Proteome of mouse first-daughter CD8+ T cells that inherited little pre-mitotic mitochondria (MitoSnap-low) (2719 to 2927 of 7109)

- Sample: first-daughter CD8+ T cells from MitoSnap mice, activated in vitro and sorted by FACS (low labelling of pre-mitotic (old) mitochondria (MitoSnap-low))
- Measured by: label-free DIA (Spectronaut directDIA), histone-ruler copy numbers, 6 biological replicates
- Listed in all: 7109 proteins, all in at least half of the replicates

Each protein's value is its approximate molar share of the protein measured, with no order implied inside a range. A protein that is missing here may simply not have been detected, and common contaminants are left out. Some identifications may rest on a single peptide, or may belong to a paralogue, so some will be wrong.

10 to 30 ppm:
- Abcf3, ATP-binding cassette sub-family F member 3 [Q8K268]
- Ablim1, Actin-binding LIM protein 1 [Q8K4G5]
- Acsf2, Medium-chain acyl-CoA ligase ACSF2, mitochondrial [Q8VCW8]
- Actr1b, Beta-centractin [Q8R5C5]
- Adgre5, Adhesion G protein-coupled receptor E5 [Q9Z0M6]
- Adnp, Activity-dependent neuroprotector homeobox protein [Q9Z103]
- Afg3l2, Mitochondrial inner membrane m-AAA protease component AFG3L2 [Q8JZQ2]
- Ahctf1, Protein ELYS [Q8CJF7]
- Anapc7, Anaphase-promoting complex subunit 7 [Q9WVM3]
- Arg1, Arginase-1 [Q61176]
- Arhgap30, Rho GTPase-activating protein 30 [Q640N3]
- Armc1, Armadillo repeat-containing protein 1 [Q9D7A8]
- Armc10, Armadillo repeat-containing protein 10 [Q9D0L7]
- Armc8, Armadillo repeat-containing protein 8 [Q9DBR3]
- Aup1, Lipid droplet-regulating VLDL assembly factor AUP1 [P70295]
- Babam1, BRISC and BRCA1-A complex member 1 [Q3UI43]
- Bcl10, B-cell lymphoma/leukemia 10 [Q9Z0H7]
- Bid, BH3-interacting domain death agonist [P70444]
- Brd2, Bromodomain-containing protein 2 [Q7JJ13]
- Brox, BRO1 domain-containing protein BROX [Q8K2Q7]
- Bst2, Bone marrow stromal antigen 2 [Q8R2Q8]
- Cc2d1b, Coiled-coil and C2 domain-containing protein 1B [Q8BRN9]
- Ccnb1, G2/mitotic-specific cyclin-B1 [P24860]
- Cd2ap, CD2-associated protein [Q9JLQ0]
- Cdc26, Anaphase-promoting complex subunit CDC26 [Q99JP4]
- Cdca5, Sororin [Q9CPY3]
- Cdk17, Cyclin-dependent kinase 17 [Q8K0D0]
- Cds2, Phosphatidate cytidylyltransferase 2 [Q99L43]
- Cebpg, CCAAT/enhancer-binding protein gamma [P53568]
- Cep55, Centrosomal protein of 55 kDa [Q8BT07]
- Cert1, Ceramide transfer protein [Q9EQG9]
- Chp1, Calcineurin B homologous protein 1 [P61022]
- Clip1, CAP-Gly domain-containing linker protein 1 [Q922J3]
- Cnot3, CCR4-NOT transcription complex subunit 3 [Q8K0V4]
- Cnot7, CCR4-NOT transcription complex subunit 7 [Q60809]
- Cntrl, Centriolin [A2AL36]
- Colgalt1, Procollagen galactosyltransferase 1 [Q8K297]
- Commd7, COMM domain-containing protein 7 [Q8BG94]
- Comtd1, Catechol O-methyltransferase domain-containing protein 1 [Q8BIG7]
- Cr1l, Complement component receptor 1-like protein [Q64735]
- Creld2, Protein disulfide isomerase Creld2 [Q9CYA0]
- Crot, Peroxisomal carnitine O-octanoyltransferase [Q9DC50]
- Cst7, Cystatin-F [O89098]
- Ctss, Cathepsin S [O70370]
- Cwc22, Pre-mRNA-splicing factor CWC22 homolog [Q8C5N3]
- Cwf19l1, CWF19-like protein 1 [Q8CI33]
- Cyth1, Cytohesin-1 [Q9QX11]
- Cytip, Cytohesin-interacting protein [Q91VY6]
- Dcaf7, DDB1- and CUL4-associated factor 7 [P61963]
- Dcaf8, DDB1- and CUL4-associated factor 8 [Q8N7N5]
- Dcp1a, mRNA-decapping enzyme 1A [Q91YD3]
- Ddx31, ATP-dependent DNA helicase DDX31 [Q6NZQ2]
- Dera, Deoxyribose-phosphate aldolase [Q91YP3]
- Dffa, DNA fragmentation factor subunit alpha [O54786]
- Dgka, Diacylglycerol kinase alpha [O88673]
- Dhx29, ATP-dependent RNA helicase DHX29 [Q6PGC1]
- Dhx8, ATP-dependent RNA helicase DHX8 [A2A4P0]
- Dmap1, DNA methyltransferase 1-associated protein 1 [Q9JI44]
- Dnajc17, DnaJ homolog subfamily C member 17 [Q91WT4]
- Dsp, Desmoplakin [E9Q557]
- E2f4, Transcription factor E2F4 [Q8R0K9]
- Eef1akmt1, EEF1A lysine methyltransferase 1 [Q9CY45]
- Eif4a2, Eukaryotic initiation factor 4A-II [P10630]
- Eif4e2, Eukaryotic translation initiation factor 4E type 2 [Q8BMB3]
- Erlin2, Erlin-2 [Q8BFZ9]
- Ethe1, Persulfide dioxygenase ETHE1, mitochondrial [Q9DCM0]
- Etv6, Transcription factor ETV6 [P97360]
- Faf1, FAS-associated factor 1 [P54731]
- Fcho1, F-BAR domain only protein 1 [Q8K285]
- Flnb, Filamin-B [Q80X90]
- Fto, Alpha-ketoglutarate-dependent dioxygenase FTO [Q8BGW1]
- Fyb1, FYN-binding protein 1 [O35601]
- Gak, Cyclin-G-associated kinase [Q99KY4]
- Gga1, ADP-ribosylation factor-binding protein GGA1 [Q8R0H9]
- Ghitm, Growth hormone-inducible transmembrane protein [Q91VC9]
- Gins1, DNA replication complex GINS protein PSF1 [Q9CZ15]
- Gpn1, GPN-loop GTPase 1 [Q8VCE2]
- Gpsm3, G-protein-signaling modulator 3 [Q3U1Z5]
- Grsf1, G-rich sequence factor 1 [Q8C5Q4]
- Gsdmd, Gasdermin-D [Q9D8T2]
- Gstm1, Glutathione S-transferase Mu 1 [P10649]
- H2-T23, H-2 class I histocompatibility antigen, D-37 alpha chain [P06339]
- Haao, 3-hydroxyanthranilate 3,4-dioxygenase [Q78JT3]
- Hikeshi, Protein Hikeshi [Q9DD02]
- Hip1r, Huntingtin-interacting protein 1-related protein [Q9JKY5]
- Hpca, Neuron-specific calcium-binding protein hippocalcin [P84075]
- Hscb, Iron-sulfur cluster co-chaperone protein HscB [Q8K3A0]
- Icam1, Intercellular adhesion molecule 1 [P13597]
- Il12rb1, Interleukin-12 receptor subunit beta-1 [Q60837]
- Ints11, Integrator complex subunit 11 [Q9CWS4]
- Ints7, Integrator complex subunit 7 [Q7TQK1]
- Iqgap2, Ras GTPase-activating-like protein IQGAP2 [Q3UQ44]
- Ist1, IST1 homolog [Q9CX00]
- Ivd, Isovaleryl-CoA dehydrogenase, mitochondrial [Q9JHI5]
- Iws1, Protein IWS1 homolog [Q8C1D8]
- Jund, Transcription factor JunD [P15066]
- Kdm1a, Lysine-specific histone demethylase 1A [Q6ZQ88]
- Kri1, Protein KRI1 homolog [Q8VDQ9]
- Lamtor2, Ragulator complex protein LAMTOR2 [Q9JHS3]
- Ldhb, L-lactate dehydrogenase B chain [P16125]
- Lgals3bp, Galectin-3-binding protein [Q07797]
- Lgals9, Galectin-9 [O08573]
- Lyrm4, LYR motif-containing protein 4 [Q8K215]
- Malt1, Mucosa-associated lymphoid tissue lymphoma translocation protein 1 homolog [Q2TBA3]
- Map1s, Microtubule-associated protein 1S [Q8C052]
- Mark2, Serine/threonine-protein kinase MARK2 [Q05512]
- Mcl1, Induced myeloid leukemia cell differentiation protein Mcl-1 homolog [P97287]
- Meaf6, Chromatin modification-related protein MEAF6 [Q2VPQ9]
- Mecp2, Methyl-CpG-binding protein 2 [Q9Z2D6]
- Mettl13, eEF1A lysine and N-terminal methyltransferase [Q91YR5]
- Micu2, Calcium uptake protein 2, mitochondrial [Q8CD10]
- Mre11, Double-strand break repair protein MRE11 [Q61216]
- Mrpl16, Large ribosomal subunit protein uL16m [Q99N93]
- Mrpl2, Large ribosomal subunit protein uL2m [Q9D773]
- Mrpl33, Large ribosomal subunit protein bL33m [Q9CQP0]
- Mrpl38, Large ribosomal subunit protein mL38 [Q8K2M0]
- Mrpl52, Large ribosomal subunit protein mL52 [Q9D0Y8]
- Mrpl58, Large ribosomal subunit protein mL62 [Q8R035]
- Mrps18b, Small ribosomal subunit protein mS40 [Q99N84]
- Mtpap, Poly(A) RNA polymerase, mitochondrial [Q9D0D3]
- Nab2, NGFI-A-binding protein 2 [Q61127]
- Ncbp3, Nuclear cap-binding protein subunit 3 [Q8BZR9]
- Ncstn, Nicastrin [P57716]
- Ndufaf3, NADH dehydrogenase [ubiquinone] 1 alpha subcomplex assembly factor 3 [Q9JKL4]
- Ndufb8, NADH dehydrogenase [ubiquinone] 1 beta subcomplex subunit 8, mitochondrial [Q9D6J5]
- Ndufs5, NADH dehydrogenase [ubiquinone] iron-sulfur protein 5 [Q99LY9]
- Nelfa, Negative elongation factor A [Q8BG30]
- Nfatc2, Nuclear factor of activated T-cells, cytoplasmic 2 [Q60591]
- Nfs1, Cysteine desulfurase [Q9Z1J3]
- Nipsnap3b, Protein NipSnap homolog 3B [Q9CQE1]
- Nit1, Deaminated glutathione amidase [Q8VDK1]
- Nnt, NAD(P) transhydrogenase, mitochondrial [Q61941]
- Nubpl, Iron-sulfur cluster transfer protein NUBPL [Q9CWD8]
- Nufip2, FMR1-interacting protein NUFIP2 [Q5F2E7]
- Nxn, Nucleoredoxin [P97346]
- Orc1, Origin recognition complex subunit 1 [Q9Z1N2]
- Orc2, Origin recognition complex subunit 2 [Q60862]
- Orc6, Origin recognition complex subunit 6 [Q9WUJ8]
- Pals2, Protein PALS2 [Q9JLB0]
- Parp14, Protein mono-ADP-ribosyltransferase PARP14 [Q2EMV9]
- Pea15, Astrocytic phosphoprotein PEA-15 [Q62048]
- Pecr, Peroxisomal trans-2-enoyl-CoA reductase [Q99MZ7]
- Pex14, Peroxisomal membrane protein PEX14 [Q9R0A0]
- Pgm3, Phosphoacetylglucosamine mutase [Q9CYR6]
- Phax, Phosphorylated adapter RNA export protein [Q9JJT9]
- Pigk, GPI-anchor transamidase [Q9CXY9]
- Pigt, GPI-anchor transamidase component PIGT [Q8BXQ2]
- Postn, Periostin [Q62009]
- Ppil4, Peptidyl-prolyl cis-trans isomerase-like 4 [Q9CXG3]
- Ppm1b, Protein phosphatase 1B [P36993]
- Prkar2a, cAMP-dependent protein kinase type II-alpha regulatory subunit [P12367]
- Prkcb, Protein kinase C beta type [P68404]
- Prkcq, Protein kinase C theta type [Q02111]
- Ptrhd1, Putative peptidyl-tRNA hydrolase PTRHD1 [D3Z4S3]
- Q9D7E4, UPF0449 protein C19orf25 homolog
- Rab4b, Ras-related protein Rab-4B [Q91ZR1]
- Rbm27, RNA-binding protein 27 [Q5SFM8]
- Rce1, CAAX prenyl protease 2 [P57791]
- Rcsd1, CapZ-interacting protein [Q3UZA1]
- Reep4, Receptor expression-enhancing protein 4 [Q8K072]
- Riox1, Ribosomal oxygenase 1 [Q9JJF3]
- Rpp38, Ribonuclease P protein subunit p38 [Q80UU2]
- Rragc, Ras-related GTP-binding protein C [Q99K70]
- Rtf1, RNA polymerase-associated protein RTF1 homolog [A2AQ19]
- S100a6, Protein S100-A6 [P14069]
- Selenbp1, Methanethiol oxidase [P17563]
- Selenok, Selenoprotein K [Q9JLJ1]
- Serpine2, Glia-derived nexin [Q07235]
- Setd3, Actin-histidine N-methyltransferase [Q91WC0]
- Shcbp1, SHC SH2 domain-binding protein 1 [Q9Z179]
- Slc25a10, Mitochondrial dicarboxylate carrier [Q9QZD8]
- Slc29a1, Equilibrative nucleoside transporter 1 [Q9JIM1]
- Sltm, SAFB-like transcription modulator [Q8CH25]
- Smad2, Mothers against decapentaplegic homolog 2 [Q62432]
- Smarcc2, SWI/SNF complex subunit SMARCC2 [Q6PDG5]
- Snrnp27, U4/U6.U5 small nuclear ribonucleoprotein 27 kDa protein [Q8K194]
- Snx27, Sorting nexin-27 [Q3UHD6]
- Stk38, Serine/threonine-protein kinase 38 [Q91VJ4]
- Taf9b, Transcription initiation factor TFIID subunit 9B [Q6NZA9]
- Tbcd, Tubulin-specific chaperone D [Q8BYA0]
- Tbx21, T-box transcription factor TBX21 [Q9JKD8]
- Thoc5, THO complex subunit 5 homolog [Q8BKT7]
- Tm9sf4, Transmembrane 9 superfamily member 4 [Q8BH24]
- Tmem126a, Transmembrane protein 126A [Q9D8Y1]
- Tpd52, Tumor protein D52 [Q62393]
- Traf3ip3, TRAF3-interacting JNK-activating modulator [Q8C0G2]
- Tram1, Translocating chain-associated membrane protein 1 [Q91V04]
- Trappc1, Trafficking protein particle complex subunit 1 [Q5NCF2]
- Trappc5, Trafficking protein particle complex subunit 5 [Q9CQA1]
- Trex1, Three-prime repair exonuclease 1 [Q91XB0]
- Trmt10c, tRNA methyltransferase 10 homolog C [Q3UFY8]
- Trmt1l, tRNA (guanine(27)-N(2))-dimethyltransferase [A2RSY6]
- Ttc27, Tetratricopeptide repeat protein 27 [Q8CD92]
- Ttf1, Transcription termination factor 1 [Q62187]
- Ubac2, Ubiquitin-associated domain-containing protein 2 [Q8R1K1]
- Ube2a, Ubiquitin-conjugating enzyme E2 A [Q9Z255]
- Ube2t, Ubiquitin-conjugating enzyme E2 T [Q9CQ37]
- Ubqln4, Ubiquilin-4 [Q99NB8]
- Uxt, Protein UXT [Q9WTZ0]
- Vamp3, Vesicle-associated membrane protein 3 [P63024]
- Vps37b, Vacuolar protein sorting-associated protein 37B [Q8R0J7]
- Wapl, Wings apart-like protein homolog [Q65Z40]
- Wbp2, WW domain-binding protein 2 [P97765]
- Wdr26, WD repeat-containing protein 26 [Q8C6G8]
- Wdr89, WD repeat-containing protein 89 [Q9D0R9]
- Yju2, Splicing factor YJU2 [Q9D6J3]
- Zfr, Zinc finger RNA-binding protein [O88532]
- Znf281, Zinc finger protein 281 [Q99LI5]
- Znhit3, Zinc finger HIT domain-containing protein 3 [Q9CQK1]